# WWM1 WW domain-containing protein WWM1, Saccharomyces cerevisiae

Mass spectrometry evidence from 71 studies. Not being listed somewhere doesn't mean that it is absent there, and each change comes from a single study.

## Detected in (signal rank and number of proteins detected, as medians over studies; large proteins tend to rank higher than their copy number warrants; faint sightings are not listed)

- colonies — #580 of 2500 (1 study)
- cultured cells — #970 of 3200 (65 studies, middle half 550 to 1500)

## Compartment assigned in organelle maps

- cytosol — yeast cells

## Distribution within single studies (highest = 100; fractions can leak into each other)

- fractions of cultured cells: 30 kDa filter retentate 100, 50 kDa filter retentate 49, 100 kDa filter retentate 31
- fractions of cultured cells: cytosol 100, 12,000 g pellet 58, 3,000 g pellet 54, 1,000 g pellet 46, down to 78,000 g pellet 14

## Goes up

- NatB catalytic subunit (naa20) knockout vs wild type, both in synthetic complete medium at 30 °C, in BY4741 yeast cells: 1.8× (n=4)
- Zeocin vs untreated, in wild-type cells, in chromatin fraction of alpha-factor G1-arrested Saccharomyces cerevisiae cells: 1.3× (n=3)
- desiccated and rehydrated soluble fraction vs total lysate, in clarified lysate of Saccharomyces cerevisiae BY4742 cells from log-phase culture: 1.6× (n=3)
- prior heat shock vs no heat shock, 1 h glucose starvation, in haploid Saccharomyces cerevisiae cells grown in SCD medium: 2.7× (n=4)
- prior heat shock vs no heat shock, 20 h glucose starvation, in haploid Saccharomyces cerevisiae cells grown in SCD medium: 2.3× (n=4)
- 37 °C vs 23 °C in wild type, in mitochondria isolated from Saccharomyces cerevisiae YPH499 cells: 2× (n=4)

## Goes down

- 37 °C for 30 min then recovery at 25 °C vs 25 °C, in soluble fraction of Saccharomyces cerevisiae cultures: 2.1× (n=3)

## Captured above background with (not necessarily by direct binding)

- eGFP-Atg8 pull-down (wild-type Ede1) vs untagged control, in anti-GFP pull-downs from rapamycin-treated Saccharomyces cerevisiae cells: 2.2× (n=4)

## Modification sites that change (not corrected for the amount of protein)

- S133 phosphorylation (P43582): nitrogen starvation vs exponential growth, wild type, in Saccharomyces cerevisiae wild-type cells grown in synthetic dextrose complete medium: 2.5× lower (n=6)
- S75 phosphorylation (P43582): nitrogen starvation vs exponential growth, wild type, in Saccharomyces cerevisiae wild-type cells grown in synthetic dextrose complete medium: 2.2× lower (n=6)
- T128 phosphorylation (P43582): nitrogen starvation vs exponential growth, wild type, in Saccharomyces cerevisiae wild-type cells grown in synthetic dextrose complete medium: 2.9× lower (n=6)
- T78 phosphorylation (P43582): nitrogen starvation vs exponential growth, wild type, in Saccharomyces cerevisiae wild-type cells grown in synthetic dextrose complete medium: 2.7× lower (n=6)